# Metabolites detected in sham-operated, vehicle-treated mouse heart (negative-mode reversed-phase LC-MS)

Mouse hearts were collected six weeks after a sham operation, during which the mice had received vehicle twice daily, and frozen in liquid nitrogen. Methanol extracts were analysed by reversed-phase LC-MS in negative ion mode. This mode favours acidic compounds such as free fatty acids, nucleotides, coenzymes, bile acids and sulfated or glucuronidated conjugates.

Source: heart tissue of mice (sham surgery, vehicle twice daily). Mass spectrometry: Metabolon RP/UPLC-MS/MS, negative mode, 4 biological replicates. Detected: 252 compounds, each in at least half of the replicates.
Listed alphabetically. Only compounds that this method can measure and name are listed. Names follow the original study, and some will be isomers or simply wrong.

Name	Detected in
1,5-Anhydroglucitol	4/4
1-Carboxyethylisoleucine	4/4
1-Carboxyethylleucine	4/4
1-Carboxyethylphenylalanine	4/4
1-Carboxyethyltyrosine	4/4
1-Carboxyethylvaline	4/4
1-Methyl-5-imidazolelactic acid	3/4
12,13-DiHOME	3/4
12-HETE	4/4
12-HHTrE	4/4
13-HODE or 9-HODE	4/4
16-Hydroxypalmitic acid	4/4
18-Methylnonadecanoic acid	4/4
2'-Deoxyuridine	4/4
2'-O-Methyluridine	4/4
2,3-Dihydroxy-5-methylthio-4-pentenoic acid (tentative)	4/4
2-Amino-p-cresol sulfate	3/4
2-Aminophenol sulfate	4/4
2-Hydroxyarachidic acid (tentative)	4/4
2-Hydroxydecanoic acid	4/4
2-Hydroxyoctanoic acid	4/4
2-Hydroxypalmitic acid	4/4
2-Hydroxystearic acid	4/4
2-Oxindole-3-acetic acid	3/4
3'-Dephospho-acetyl-CoA	4/4
3'-Dephospho-CoA-glutathione (tentative)	4/4
3-(3-Hydroxyphenyl)propionic acid sulfate	4/4
3-(4-Hydroxyphenyl)lactic acid	4/4
3-Hydroxydecanoic acid	4/4
3-Hydroxydodecanoic acid	4/4
3-Hydroxyhexadecanoic acid	4/4
3-Hydroxyhexanoic acid	2/4
3-Hydroxyoctanoic acid	4/4
3-Hydroxyoleic acid (tentative)	4/4
3-Hydroxystearic acid	4/4
3-Hydroxytetradecanoic acid	4/4
3-Hydroxytridecanoic acid	4/4
3-Indoleglyoxylic acid	2/4
3-Methylhistidine	4/4
3-Phenylpropanoic acid	2/4
3-Phosphoglyceric acid	4/4
4-HDoHE	4/4
4-Hydroxyhippuric acid	4/4
4-Hydroxynonenal	4/4
4-Hydroxynonenal-glutathione	4/4
4-Hydroxyphenylpyruvic acid	2/4
4-Methylcatechol sulfate	4/4
4-Vinylphenol sulfate	4/4
5,6-Dihydrouridine	4/4
5-KETE	4/4
5-Methyl-2'-deoxycytidine	2/4
5-Methyltetrahydrofolic acid	4/4
6-Phosphogluconic acid	4/4
7-Ketodeoxycholic acid	4/4
7-Methylguanine	2/4
9,10-DiHOME	3/4
Acetyl-CoA	4/4
Aconitic acid	4/4
Adenosine 3',5'-diphosphate	4/4
Adenylosuccinic acid	4/4
ADP	4/4
ADP-ribose	4/4
Benzoic acid	4/4
beta-Citrylglutamic acid	2/4
beta-Muricholic acid	4/4
cAMP	4/4
Catechol sulfate	4/4
Chenodeoxycholic acid	4/4
Cholic acid	4/4
Cinnamoylglycine	4/4
Citric acid	4/4
CoA	4/4
CoA-glutathione (tentative)	4/4
Corticosterone	4/4
dAMP	4/4
Dehydroascorbic acid	4/4
Deoxycholic acid	4/4
Deoxyguanosine	3/4
Deoxyinosine	4/4
Dephospho-CoA	4/4
DHA	4/4
EPA	4/4
Equol sulfate	4/4
Ethyl beta-glucopyranoside	4/4
FA 10:0	4/4
FA 10:1	4/4
FA 10:1 (tentative)	4/4
FA 12:1	4/4
FA 12:2 (tentative)	4/4
FA 14:2 (tentative)	4/4
FA 16:1;DC (tentative)	2/4
FA 16:2	4/4
FA 16:3	4/4
FA 17:0	4/4
FA 17:1	4/4
FA 18:3	4/4
FA 19:0	4/4
FA 19:1	4/4
FA 20:0	4/4
FA 20:1	4/4
FA 20:2	4/4
FA 20:3	4/4
FA 22:1	4/4
FA 22:2	4/4
FA 22:3	4/4
FA 22:3 (tentative)	4/4
FA 22:4	4/4
FA 22:5	4/4
FA 24:6	4/4
FA 6:0	4/4
FA 8:0	4/4
FAD	4/4
Ferulic acid 4-sulfate	2/4
FMN	4/4
Fructose 1,6-bisphosphate	4/4
gamma-Glutamylphenylalanine	4/4
Glycerol	4/4
GMP	4/4
Hexanoylglycine	4/4
Hexanoyltaurine	4/4
Hippuric acid	4/4
Histidine	4/4
Hypoxanthine	4/4
Indoleacetic acid	2/4
Indoleacetylglycine	4/4
Indoleacrylic acid	2/4
Indolelactic acid	4/4
Indolepropionic acid	4/4
Indoxyl sulfate	4/4
Inosine	4/4
Isocaproylglycine	2/4
Isoleucylglycine	4/4
Isovalerylglycine	4/4
Lactic acid	4/4
Linoleic acid	4/4
Linoleoyl ethanolamide	4/4
LPA 16:0	4/4
LPA 20:4	4/4
LPC 16:0 (tentative)	4/4
LPC 20:4 (tentative)	4/4
LPE 18:0 (tentative)	4/4
LPE 20:4 (tentative)	4/4
LPG 18:1 (tentative)	4/4
LPG 18:2 (tentative)	4/4
LPI 16:0	4/4
LPI 18:1	4/4
LPI 18:2 (tentative)	4/4
LPI 20:4 (tentative)	4/4
Malic acid	4/4
Maltitol or Lactitol or Cellobiitol or Palatinitol	4/4
Maltose	4/4
Maltotetraose	4/4
Maltotriose	4/4
Mead acid	4/4
Methyl 4-hydroxybenzoate sulfate	4/4
Methyl glucopyranoside	4/4
Methyl vanillate sulfate	4/4
MG 14:0	4/4
MG 15:0	4/4
MG 16:0	4/4
MG 16:1 (tentative)	4/4
MG 17:0	4/4
MG 17:1 (tentative)	4/4
MG 18:1	4/4
MG 18:2	4/4
MG 18:3	4/4
MG 20:2	4/4
MG 20:2 (tentative)	4/4
MG 20:3	4/4
MG 20:3 (tentative)	4/4
MG 20:4	4/4
MG 20:5 (tentative)	4/4
MG 22:6 (tentative)	4/4
Myristic acid	4/4
N-(ADP-ribosyl)-arginine (tentative)	4/4
N-Acetyl-2-aminooctanoic acid (tentative)	4/4
N-Acetylalanine	4/4
N-Acetylisoleucine	4/4
N-Acetylleucine	4/4
N-Acetylmethionine	4/4
N-Acetylphenylalanine	4/4
N-Acetylthreonine	4/4
N-Acetyltryptophan	4/4
N-Acetyltyrosine	3/4
N-Arachidonoyltaurine	4/4
N-delta-Acetylornithine	4/4
N-Formylanthranilic acid	2/4
N-Formylphenylalanine	2/4
N-Linoleoyltaurine (tentative)	4/4
N-Myristoyltaurine (tentative)	4/4
N-Oleoyltaurine	4/4
N-Palmitoleoyltaurine (tentative)	4/4
N-Palmitoyltaurine	4/4
N-Stearoyltaurine	4/4
N1-Methyl-2-pyridone-5-carboxamide	4/4
N6-Acetyllysine	4/4
N6-Succinyladenosine	4/4
NAD+	4/4
Nonadecanoic acid	4/4
O-Sulfotyrosine	4/4
Octadecenedioic acid	4/4
Oleic acid or Vaccenic acid	4/4
Oxalic acid	4/4
p-Cresol glucuronide (tentative)	4/4
p-Cresol sulfate	4/4
Palmitic acid	4/4
Palmitoleic acid	4/4
Pantothenic acid	4/4
Pentadecanoic acid	4/4
Phenol glucuronide	4/4
Phenol sulfate	4/4
Phenyllactic acid	2/4
Phenylpropionylglycine	3/4
Phosphate	4/4
Phosphoenolpyruvic acid	4/4
Phosphoethanolamine	4/4
Phosphopantetheine	4/4
Propyl 4-hydroxybenzoate sulfate	4/4
Pseudouridine	4/4
Pterin	4/4
Pyridoxal	4/4
Pyridoxal 5'-phosphate	4/4
Pyroglutamic acid	4/4
Pyrraline	2/4
Riboflavin	4/4
S-Adenosylhomocysteine	4/4
S-Lactoylglutathione	2/4
S-Methylglutathione	4/4
Sebacic acid	4/4
Sedoheptulose 7-phosphate	4/4
Stearic acid	4/4
Stearidonic acid	4/4
Succinoyltaurine	4/4
Sulfate (tentative)	4/4
Tartronic acid	4/4
Taurocholic acid	4/4
Tauromuricholic acid	2/4
Thiamine monophosphate	4/4
Thiamine pyrophosphate	4/4
Threonylphenylalanine	4/4
Thymidine	4/4
Thymine	2/4
TMP	4/4
Tyrosylglycine	4/4
UDP-glucuronic acid	4/4
Uric acid	4/4
Uridine	4/4
Ursodeoxycholic acid	4/4
Valylglutamine	4/4
Valylglycine	4/4
Valylleucine	4/4
Xanthosine	4/4

Alongside cardiac cofactors such as CoA, acetyl-CoA, NAD+, FAD and ADP, and many free and hydroxylated fatty acids, the heart contains compounds that come from diet and gut bacteria and reach it through the blood. These include p-cresol sulfate, indoxyl sulfate, hippuric acid, equol sulfate and the secondary bile acid deoxycholic acid.